== LOC100792252 33 kDa subunit of oxygen evolving system of photosystem II, Glycine max ==

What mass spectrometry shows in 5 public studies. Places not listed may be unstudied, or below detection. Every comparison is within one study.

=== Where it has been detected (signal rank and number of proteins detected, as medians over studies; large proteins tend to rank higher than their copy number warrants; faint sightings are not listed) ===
- leaf [#40 of 1800 (4 studies, 13 to 710)]
- leaf (Glycine max with Tetranychus urticae) [#64 of 840 (1 study)]
- root [#2000 of 5500 (1 study)]

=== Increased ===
- Tetranychus urticae infestation (21 days) vs not infested, in leaves of soybean plants (Glycine max): 13-fold (n=3)